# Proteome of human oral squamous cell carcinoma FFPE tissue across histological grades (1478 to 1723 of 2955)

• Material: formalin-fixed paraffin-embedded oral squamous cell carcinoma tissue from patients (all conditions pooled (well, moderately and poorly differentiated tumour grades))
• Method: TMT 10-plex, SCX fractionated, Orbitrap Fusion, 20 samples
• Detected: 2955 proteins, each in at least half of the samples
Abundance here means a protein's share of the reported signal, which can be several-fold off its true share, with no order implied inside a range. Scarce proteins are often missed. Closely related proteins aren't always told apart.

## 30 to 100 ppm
• 1018443242, NP_001309906.1#SFXN1#94081#sideroflexin-1 isoform 1
• 1034556295, XP_016856052.1#TXLNA#200081#PREDICTED: alpha-taxilin isoform X1
• 1034560222, XP_016857298.1#GNG12#55970#PREDICTED: guanine nucleotide-binding protein G(I)/G(S)/G(O) subunit gamma-12 isoform X1
• 1034580873, XP_016875215.1#PXN#5829#PREDICTED: paxillin isoform X1
• 1034581430, XP_016875404.1#C1R#715#PREDICTED: complement C1r subcomponent isoform X1
• 1034585992, XP_016876419.1#NPC2#10577#PREDICTED: epididymal secretory protein E1 isoform X1
• 1034587667, XP_016876984.1#NDRG2#57447#PREDICTED: protein NDRG2 isoform X3
• 1034592215, XP_016878181.1#SNAP23#8773#PREDICTED: synaptosomal-associated protein 23 isoform X1
• 1034599842, XP_016880164.1#MYH1#4619#PREDICTED: myosin-1 isoform X1
• 1034600502, XP_016880353.1#PRPSAP2#5636#PREDICTED: phosphoribosyl pyrophosphate synthase-associated protein 2 isoform X2
• 1034601014, XP_016880484.1#UBTF#7343#PREDICTED: nucleolar transcription factor 1 isoform X1
• 1034606173, XP_016881774.1#JSRP1#126306#PREDICTED: junctional sarcoplasmic reticulum protein 1 isoform X1
• 1034608396, XP_016882424.1#PPP5C#5536#PREDICTED: serine/threonine-protein phosphatase 5 isoform X1
• 1034608528, XP_016882478.1#MAP2K2#5605#PREDICTED: dual specificity mitogen-activated protein kinase kinase 2 isoform X1
• 1034608806, XP_016882575.1#EPS15L1#58513#PREDICTED: epidermal growth factor receptor substrate 15-like 1 isoform X1
• 1034613002, XP_016859273.1#SPATS2L#26010#PREDICTED: SPATS2-like protein isoform X3
• 10346135, NP_055083.1#MAPRE2#10982#microtubule-associated protein RP/EB family member 2 isoform 1
• 1034636231, XP_016862904.1#SUCLG2#8801#PREDICTED: succinyl-CoA ligase
• 1034638212, XP_016863161.1#LSM6#11157#PREDICTED: U6 snRNA-associated Sm-like protein LSm6 isoform X1
• 1034643208, XP_016864412.1#G3BP1#10146#PREDICTED: ras GTPase-activating protein-binding protein 1 isoform X1
• 1034650222, XP_016866340.1#LAMA2#3908#PREDICTED: laminin subunit alpha-2 isoform X4
• 1034661992, XP_016869464.1#NAPRT#93100#PREDICTED: nicotinate phosphoribosyltransferase isoform X1
• 10801345, NP_037366.1#EIF3K#27335#eukaryotic translation initiation factor 3 subunit K isoform 1
• 109240550, NP_001035879.1#PSPC1#55269#paraspeckle component 1
• 109948304, NP_060695.2#SMU1#55234#WD40 repeat-containing protein SMU1
• 11386183, NP_008921.1#WASF2#10163#wiskott-Aldrich syndrome protein family member 2 isoform 1
• 116256354, NP_001837.2#COL4A2#1284#collagen alpha-2(IV) chain preproprotein
• 11761619, NP_037466.2#GMPPB#29925#mannose-1-phosphate guanyltransferase beta isoform 1
• 117647226, NP_060289.2#TRMT10C#54931#mitochondrial ribonuclease P protein 1 precursor
• 119964726, NP_000867.2#IGF2R#3482#cation-independent mannose-6-phosphate receptor precursor
• 13129092, NP_076997.1#TMEM109#79073#transmembrane protein 109 precursor
• 13236516, NP_077271.1#DERL1#79139#derlin-1 isoform a
• 14249398, NP_116147.1#PHF5A#84844#PHD finger-like domain-containing protein 5A
• 14249678, NP_116294.1#RBM17#84991#splicing factor 45
• 145386517, NP_597728.1#PPP1R18#170954#phostensin
• 14670350, NP_127492.1#GTF2I#2969#general transcription factor II-I isoform 1
• 14719392, NP_068733.1#CFL2#1073#cofilin-2 isoform 1
• 147904340, NP_079498.2#WDR82#80335#WD repeat-containing protein 82
• 148277071, NP_001087240.1#TXNRD1#7296#thioredoxin reductase 1, cytoplasmic isoform 3
• 148612853, NP_060828.2#ABCF3#55324#ATP-binding cassette sub-family F member 3
• 149589008, NP_000276.2#PEPD#5184#xaa-Pro dipeptidase isoform 1
• 153070260, NP_002347.5#MARCKS#4082#myristoylated alanine-rich C-kinase substrate
• 153251270, NP_060810.2#CPPED1#55313#serine/threonine-protein phosphatase CPPED1 isoform a
• 156071450, NP_002516.2#NRDC#4898#nardilysin isoform a
• 156139135, NP_001095838.1#C14orf159#80017#UPF0317 protein C14orf159, mitochondrial isoform b precursor
• 157276599, NP_001716.2#BPI#671#bactericidal permeability-increasing protein precursor
• 157388900, NP_060283.3#IMPAD1#54928#inositol monophosphatase 3
• 16418467, NP_443204.1#LRG1#116844#leucine-rich alpha-2-glycoprotein precursor
• 166795236, NP_002344.2#TACSTD2#4070#tumor-associated calcium signal transducer 2 precursor
• 166795301, NP_057381.3#PCYOX1#51449#prenylcysteine oxidase 1 precursor
• 16905517, NP_473357.1#SRSF10#10772#serine/arginine-rich splicing factor 10 isoform 2
• 17975597, NP_536355.1#SELM#140606#selenoprotein M precursor
• 189083692, NP_001121100.1#FBP1#2203#fructose-1,6-bisphosphatase 1
• 193083197, NP_659486.2#UBLCP1#134510#ubiquitin-like domain-containing CTD phosphatase 1
• 194306559, NP_001123579.1#KLC1#3831#kinesin light chain 1 isoform 3
• 194473668, NP_066949.2#MPST#4357#3-mercaptopyruvate sulfurtransferase isoform 1
• 194578909, NP_001124151.1#EIF4E#1977#eukaryotic translation initiation factor 4E isoform 2
• 195927044, NP_001124313.1#RTCA#8634#RNA 3'-terminal phosphate cyclase isoform a
• 195963398, NP_001124384.1#SUGT1#10910#protein SGT1 homolog isoform B
• 19923181, NP_003678.2#PDLIM4#8572#PDZ and LIM domain protein 4 isoform 1
• 19923717, NP_612144.1#DTX3L#151636#E3 ubiquitin-protein ligase DTX3L
• 20336761, NP_057071.2#HEBP1#50865#heme-binding protein 1
• 208431833, NP_001129125.1#PABPC4#8761#polyadenylate-binding protein 4 isoform 1
• 21071030, NP_570602.2#A1BG#1#alpha-1B-glycoprotein precursor
• 212276121, NP_001131026.1#MCTS1#28985#malignant T-cell-amplified sequence 1 isoform 2
• 21361120, NP_001290.2#CNN1#1264#calponin-1 isoform 1
• 216548487, NP_036519.2#PADI4#23569#protein-arginine deiminase type-4
• 21735596, NP_055271.2#PDCD4#27250#programmed cell death protein 4 isoform 1
• 221316723, NP_078938.2#NAT10#55226#RNA cytidine acetyltransferase isoform a
• 22202619, NP_666023.1#CTSL#1514#cathepsin L1 isoform 1 preproprotein
• 22202624, NP_665877.1#GSTZ1#2954#maleylacetoacetate isomerase isoform 1
• 222831595, NP_060101.3#DDX60#55601#probable ATP-dependent RNA helicase DDX60
• 223972651, NP_699160.2#ALDH16A1#126133#aldehyde dehydrogenase family 16 member A1 isoform 1
• 224465190, NP_001138986.1#SCRN1#9805#secernin-1 isoform b
• 224586882, NP_003642.3#YBX3#8531#Y-box-binding protein 3 isoform a
• 224589127, NP_060596.2#TMEM33#55161#transmembrane protein 33
• 22538465, NP_002786.2#PSMB3#5691#proteasome subunit beta type-3
• 23065552, NP_000840.2#GSTM3#2947#glutathione S-transferase Mu 3
• 24308013, NP_055975.1#PMPCA#23203#mitochondrial-processing peptidase subunit alpha isoform 1 precursor
• 24586679, NP_733759.1#HIST1H2BA#255626#histone H2B type 1-A
• 253970456, NP_001156752.1#HTATSF1#27336#HIV Tat-specific factor 1
• 27597059, NP_056005.1#DNAJC9#23234#dnaJ homolog subfamily C member 9
• 28872738, NP_789764.1#MRPL43#84545#39S ribosomal protein L43, mitochondrial isoform d
• 29826294, NP_056345.3#GORASP2#26003#Golgi reassembly-stacking protein 2 isoform 1
• 30065645, NP_821068.1#PPP2R4#5524#serine/threonine-protein phosphatase 2A activator isoform a
• 300795584, NP_001180197.1#EML2#24139#echinoderm microtubule-associated protein-like 2 isoform 1
• 30089972, NP_004026.2#ACOX1#51#peroxisomal acyl-coenzyme A oxidase 1 isoform a
• 307078123, NP_001182484.1#CLINT1#9685#clathrin interactor 1 isoform 1
• 315259111, NP_001186752.1#NEDD8-MDP1#100528064#NEDD8-MDP1 protein
• 31542306, NP_065145.2#CHMP1B#57132#charged multivesicular body protein 1b
• 31543385, NP_005008.2#PCYT1A#5130#choline-phosphate cytidylyltransferase A
• 315707006, NP_001186846.1#PGM3#5238#phosphoacetylglucosamine mutase isoform 1
• 32481209, NP_116584.2#MAPKAPK2#9261#MAP kinase-activated protein kinase 2 isoform 2
• 32528282, NP_863654.1#ACOT7#11332#cytosolic acyl coenzyme A thioester hydrolase isoform hBACHb
• 33149331, NP_071908.2#NXN#64359#nucleoredoxin isoform 1
• 333944015, NP_001207417.1#CDH13#1012#cadherin-13 isoform 2
• 33457348, NP_061980.1#MYDGF#56005#myeloid-derived growth factor precursor
• 33695088, NP_005267.2#GPD1#2819#glycerol-3-phosphate dehydrogenase
• 33946329, NP_005393.2#RALA#5898#ras-related protein Ral-A precursor
• 34147637, NP_006824.2#COPS6#10980#COP9 signalosome complex subunit 6
• 34485722, NP_002258.2#KPNA3#3839#importin subunit alpha-4
• 34577063, NP_001117.2#ADSS#159#adenylosuccinate synthetase isozyme 2
• 380254457, NP_001244047.1#CASP1#834#caspase-1 isoform alpha precursor
• 38201706, NP_060124.2#SAMD9#54809#sterile alpha motif domain-containing protein 9
• 384381477, NP_001244947.1#IL4I1#259307#L-amino-acid oxidase isoform 2 precursor
• 385298701, NP_001245286.1#HPCAL1#3241#hippocalcin-like protein 1
• 387849337, NP_001248755.1#AP3D1#8943#AP-3 complex subunit delta-1 isoform 3
• 395394071, NP_001257412.1#TST#7263#thiosulfate sulfurtransferase
• 41281603, NP_277055.1#C19orf33#64073#immortalization up-regulated protein isoform IMUP-1
• 41327741, NP_055112.2#ETHE1#23474#persulfide dioxygenase ETHE1, mitochondrial isoform 1
• 41327771, NP_004809.2#DDX23#9416#probable ATP-dependent RNA helicase DDX23
• 414144870, NP_001258665.1#COPZ1#22818#coatomer subunit zeta-1 isoform 4
• 426214088, NP_001258766.1#RCN2#5955#reticulocalbin-2 isoform b precursor
• 4502163, NP_001638.1#APOD#347#apolipoprotein D precursor
• 4502337, NP_001176.1#AZGP1#563#zinc-alpha-2-glycoprotein precursor
• 4502443, NP_001714.1#DST#667#dystonin isoform 1e precursor
• 4502673, NP_001768.1#CD47#961#leukocyte surface antigen CD47 isoform 1 precursor
• 4503253, NP_001335.1#DAD1#1603#dolichyl-diphosphooligosaccharide--protein glycosyltransferase subunit DAD1
• 4503285, NP_001345.1#AKR1C2#1646#aldo-keto reductase family 1 member C2 isoform 1
• 4504001, NP_000156.1#GJA1#2697#gap junction alpha-1 protein
• 4504483, NP_000185.1#HPRT1#3251#hypoxanthine-guanine phosphoribosyltransferase
• 4505143, NP_002386.1#ME1#4199#NADP-dependent malic enzyme
• 4505355, NP_002479.1#NDUFA2#4695#NADH dehydrogenase [ubiquinone] 1 alpha subcomplex subunit 2 isoform 1
• 4505529, NP_000599.1#ORM2#5005#alpha-1-acid glycoprotein 2 precursor
• 4505595, NP_002566.1#SERPINB2#5055#plasminogen activator inhibitor 2
• 4505909, NP_002668.1#PMP2#5375#myelin P2 protein
• 4506583, NP_002936.1#RPA1#6117#replication protein A 70 kDa DNA-binding subunit
• 4506715, NP_001022.1#RPS28#6234#40S ribosomal protein S28
• 4506749, NP_001024.1#RRM1#6240#ribonucleoside-diphosphate reductase large subunit isoform 1
• 4557403, NP_000378.1#SLC25A20#788#mitochondrial carnitine/acylcarnitine carrier protein
• 4557625, NP_001489.1#GCLC#2729#glutamate--cysteine ligase catalytic subunit isoform a
• 4557809, NP_000265.1#OAT#4942#ornithine aminotransferase, mitochondrial isoform 1 precursor
• 46852390, NP_005427.2#CCDC6#8030#coiled-coil domain-containing protein 6
• 47132583, NP_997637.1#PRKAR1A#5573#cAMP-dependent protein kinase type I-alpha regulatory subunit isoform a
• 4757818, NP_004879.1#ATP6V1G1#9550#V-type proton ATPase subunit G 1
• 4758052, NP_004369.1#CRABP1#1381#cellular retinoic acid-binding protein 1
• 4758344, NP_004097.1#FCER1G#2207#high affinity immunoglobulin epsilon receptor subunit gamma precursor
• 4758356, NP_004102.1#FEN1#2237#flap endonuclease 1
• 4758796, NP_004138.1#DRG1#4733#developmentally-regulated GTP-binding protein 1
• 4758874, NP_004791.1#TM9SF2#9375#transmembrane 9 superfamily member 2 precursor
• 47825361, NP_001001414.1#NCCRP1#342897#F-box only protein 50
• 481026557, NP_001264743.1#YTHDF3#253943#YTH domain-containing family protein 3 isoform b
• 48255931, NP_001001520.1#HDGFRP2#84717#hepatoma-derived growth factor-related protein 2 isoform 1
• 4885049, NP_005150.1#ACTC1#70#actin, alpha cardiac muscle 1 precursor
• 49355721, NP_055182.3#FAM162A#26355#protein FAM162A
• 5031855, NP_005556.1#LCP2#3937#lymphocyte cytosolic protein 2
• 5032007, NP_005850.1#PURA#5813#transcriptional activator protein Pur-alpha
• 5032027, NP_005601.1#RBBP4#5928#histone-binding protein RBBP4 isoform a
• 5032041, NP_005605.1#RHEB#6009#GTP-binding protein Rheb
• 503774379, NP_001265126.1#CDK5RAP3#80279#CDK5 regulatory subunit-associated protein 3 isoform c
• 51479141, NP_001003701.1#ATP5J#522#ATP synthase-coupling factor 6, mitochondrial isoform b precursor
• 51873031, NP_064555.2#NCLN#56926#nicalin isoform 1 precursor
• 51944971, NP_001004060.1#NOMO2#283820#nodal modulator 2 isoform 1 precursor
• 5292161, NP_002801.1#PSMD4#5710#26S proteasome non-ATPase regulatory subunit 4
• 530364819, XP_005245271.1#NIT1#4817#PREDICTED: nitrilase homolog 1 isoform X2
• 530367515, XP_005264337.1#HK2#3099#PREDICTED: hexokinase-2 isoform X1
• 530369695, XP_005246300.1#LANCL1#10314#PREDICTED: lanC-like protein 1 isoform X1
• 530371139, XP_005246998.1#NMI#9111#PREDICTED: N-myc-interactor isoform X1
• 530373860, XP_005247145.1#PDCD10#11235#PREDICTED: programmed cell death protein 10 isoform X1
• 530378473, XP_005263430.1#LRBA#987#PREDICTED: lipopolysaccharide-responsive and beige-like anchor protein isoform X1
• 530378493, XP_005263440.1#G3BP2#9908#PREDICTED: ras GTPase-activating protein-binding protein 2 isoform X1
• 530380382, XP_005268422.1#TCERG1#10915#PREDICTED: transcription elongation regulator 1 isoform X1
• 530381322, XP_005248837.1#FLOT1#10211#PREDICTED: flotillin-1 isoform X1
• 530400558, XP_005269076.1#PRKAG1#5571#PREDICTED: 5'-AMP-activated protein kinase subunit gamma-1 isoform X1
• 530400731, XP_005269158.1#SMARCC2#6601#PREDICTED: SWI/SNF complex subunit SMARCC2 isoform X1
• 530401713, XP_005253650.1#CLIP1#6249#PREDICTED: CAP-Gly domain-containing linker protein 1 isoform X1
• 530403962, XP_005267806.1#EVL#51466#PREDICTED: ena/VASP-like protein isoform X2
• 530404494, XP_005268061.1#INF2#64423#PREDICTED: inverted formin-2 isoform X1
• 530405396, XP_005254222.1#CSK#1445#PREDICTED: tyrosine-protein kinase CSK isoform X1
• 530411221, XP_005258127.1#GOSR1#9527#PREDICTED: Golgi SNAP receptor complex member 1 isoform X1
• 530413452, XP_005256393.1#CSNK1D#1453#PREDICTED: casein kinase I isoform X1
• 530416193, XP_005258803.1#CHMP2A#27243#PREDICTED: charged multivesicular body protein 2a isoform X1
• 530420276, XP_005261752.1#RANGAP1#5905#PREDICTED: ran GTPase-activating protein 1 isoform X1
• 530423397, XP_005254127.1#TPP2#7174#PREDICTED: tripeptidyl-peptidase 2 isoform X1
• 530425723, XP_005260773.1#IDH3B#3420#PREDICTED: isocitrate dehydrogenase
• 530427319, XP_005272318.1#CTBP1#1487#PREDICTED: C-terminal-binding protein 1 isoform X1
• 53832003, NP_001005353.1#AK4#205#adenylate kinase 4, mitochondrial
• 5454084, NP_006406.1#SPTLC1#10558#serine palmitoyltransferase 1 isoform a
• 54859722, NP_056046.1#NUP160#23279#nuclear pore complex protein Nup160 isoform 1
• 55743134, NP_001006666.1#RPS6KA1#6195#ribosomal protein S6 kinase alpha-1 isoform b
• 55770862, NP_003226.4#TG#7038#thyroglobulin precursor
• 57634534, NP_055950.1#NUP205#23165#nuclear pore complex protein Nup205
• 578804016, XP_006712461.1#GCA#25801#PREDICTED: grancalcin isoform X1
• 578813708, XP_006715868.1#ELMO1#9844#PREDICTED: engulfment and cell motility protein 1 isoform X1
• 578833819, XP_006723026.1#SAE1#10055#PREDICTED: SUMO-activating enzyme subunit 1 isoform X1
• 5803167, NP_006793.1#SF3A3#10946#splicing factor 3A subunit 3 isoform 1
• 6005721, NP_009106.1#ERLIN2#11160#erlin-2 isoform 1
• 6005745, NP_009165.1#DCTN3#11258#dynactin subunit 3 isoform 1
• 6005824, NP_009121.1#SEC23IP#11196#SEC23-interacting protein
• 6005926, NP_009210.1#U2AF2#11338#splicing factor U2AF 65 kDa subunit isoform a
• 613410229, NP_057329.3#HSD17B11#51170#estradiol 17-beta-dehydrogenase 11 precursor
• 61743942, NP_005461.2#ABI1#10006#abl interactor 1 isoform a
• 62240992, NP_001014437.1#CARS#833#cysteine--tRNA ligase, cytoplasmic isoform c
• 62912492, NP_001015880.1#PAPSS2#9060#bifunctional 3'-phosphoadenosine 5'-phosphosulfate synthase 2 isoform b
• 63253298, NP_003123.2#SRM#6723#spermidine synthase
• 662033833, NP_001284487.1#RPA2#6118#replication protein A 32 kDa subunit isoform 3
• 6681764, NP_004993.1#NDUFA9#4704#NADH dehydrogenase [ubiquinone] 1 alpha subcomplex subunit 9, mitochondrial precursor
• 68509914, NP_000092.2#CYBA#1535#cytochrome b-245 light chain
• 6857800, NP_002192.2#ISG20#3669#interferon-stimulated gene 20 kDa protein isoform a
• 6912482, NP_036450.1#LETM1#3954#LETM1 and EF-hand domain-containing protein 1, mitochondrial precursor
• 6912646, NP_036560.1#NPTN#27020#neuroplastin isoform b precursor
• 70608174, NP_001020424.1#TPD52#7163#tumor protein D52 isoform 2
• 71274107, NP_006491.2#MCAM#4162#cell surface glycoprotein MUC18 precursor
• 72534670, NP_001026859.1#PLAA#9373#phospholipase A-2-activating protein isoform 1
• 731184190, NP_001244941.2#FDXR#2232#NADPH:adrenodoxin oxidoreductase, mitochondrial isoform 3 precursor
• 73622130, NP_001026997.1#BOLA2#552900#bolA-like protein 2 isoform 1
• 7656952, NP_055227.1#CACYBP#27101#calcyclin-binding protein isoform 1
• 7657146, NP_055180.1#HSPB8#26353#heat shock protein beta-8
• 765826147, NP_001292204.1#AGRN#375790#agrin isoform 1 precursor
• 767918974, XP_011509820.1#PTMA#5757#PREDICTED: prothymosin alpha isoform X1
• 767919108, XP_011509878.1#RANBP2#5903#PREDICTED: E3 SUMO-protein ligase RanBP2 isoform X6
• 767931858, XP_011530228.1#JCHAIN#3512#PREDICTED: immunoglobulin J chain isoform X1
• 767938496, XP_011532899.1#ERGIC1#57222#PREDICTED: endoplasmic reticulum-Golgi intermediate compartment protein 1 isoform X1
• 767948600, XP_011514829.1#BPGM#669#PREDICTED: bisphosphoglycerate mutase isoform X1
• 767952713, XP_011515231.1#PUF60#22827#PREDICTED: poly(U)-binding-splicing factor PUF60 isoform X1
• 767953617, XP_011515603.1#GSDMD#79792#PREDICTED: gasdermin-D isoform X1
• 767964333, XP_011538682.1#SEC24C#9632#PREDICTED: protein transport protein Sec24C isoform X1
• 767966354, XP_011518601.1#CHID1#66005#PREDICTED: chitinase domain-containing protein 1 isoform X1
• 767970114, XP_011541108.1#IL18#3606#PREDICTED: interleukin-18 isoform X2
• 767975214, XP_011537007.1#STAT6#6778#PREDICTED: signal transducer and activator of transcription 6 isoform X1
• 767979539, XP_011534658.1#FBLN5#10516#PREDICTED: fibulin-5 isoform X1
• 767994910, XP_011523160.1#NMT1#4836#PREDICTED: glycylpeptide N-tetradecanoyltransferase 1 isoform X1
• 767995224, XP_011523281.1#NPLOC4#55666#PREDICTED: nuclear protein localization protein 4 homolog isoform X1
• 767997498, XP_011521908.1#C17orf62#79415#PREDICTED: uncharacterized protein C17orf62 isoform X1
• 767998780, XP_011524311.1#MBP#4155#PREDICTED: Golli-MBP isoform X1
• 767999133, XP_011524440.1#SERPINB4#6318#PREDICTED: serpin B4 isoform X1
• 768023083, XP_011528118.1#DDTL#100037417#PREDICTED: D-dopachrome decarboxylase-like protein isoform X1
• 768023815, XP_011528279.1#ADSL#158#PREDICTED: adenylosuccinate lyase isoform X1
• 7705431, NP_057017.1#TMA7#51372#translation machinery-associated protein 7
• 7705925, NP_057370.1#DCXR#51181#L-xylulose reductase isoform 1
• 7705987, NP_057517.1#GLTP#51228#glycolipid transfer protein
• 7706563, NP_057614.1#RAB8B#51762#ras-related protein Rab-8B
• 7706706, NP_057308.1#SNX9#51429#sorting nexin-9
• 827342587, NP_001296373.1#SPARC#6678#SPARC isoform 3 precursor
• 8659555, NP_002188.1#ACO1#48#cytoplasmic aconitate hydratase
• 8922601, NP_060654.1#ARL8B#55207#ADP-ribosylation factor-like protein 8B
• 8923900, NP_061156.1#CMAS#55907#N-acylneuraminate cytidylyltransferase
• 89357932, NP_775487.2#KRT78#196374#keratin, type II cytoskeletal 78 isoform 1
• 9257199, NP_059345.1#BAIAP2#10458#brain-specific angiogenesis inhibitor 1-associated protein 2 isoform 2
• 938148809, NP_001303249.1#PLOD1#5351#procollagen-lysine,2-oxoglutarate 5-dioxygenase 1 isoform 1 precursor
• 9506689, NP_061910.1#EXOSC4#54512#exosome complex component RRP41
• 9507215, NP_061816.1#TUBA8#51807#tubulin alpha-8 chain isoform 1
• 952977834, NP_001304040.1#MOB1A#55233#MOB kinase activator 1A isoform 3
• 9558733, NP_037425.1#TRA2A#29896#transformer-2 protein homolog alpha isoform 1
• 981220813, NP_001306045.1#DNPEP#23549#aspartyl aminopeptidase isoform a
• 9910460, NP_064587.1#NIT2#56954#omega-amidase NIT2